**Protein TPR1 (TPR1), Oryza sativa [Q5NBT9]**

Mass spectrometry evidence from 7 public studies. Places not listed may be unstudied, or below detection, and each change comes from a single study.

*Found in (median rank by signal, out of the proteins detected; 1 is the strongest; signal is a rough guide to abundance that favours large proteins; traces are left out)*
seedling [rank 690 of 4200 (1 study)]
leaf [rank 910 of 6200 (5 studies, 280 to 2400)]
leaf (Oryza sativa with Magnaporthe oryzae) [rank 760 of 2300 (1 study)]
shoot (Oryza sativa with Rhizoctonia solani) [rank 1100 of 4300 (1 study)]
shoot [rank 1200 of 4300 (1 study)]
seed [rank 1800 of 6000 (1 study)]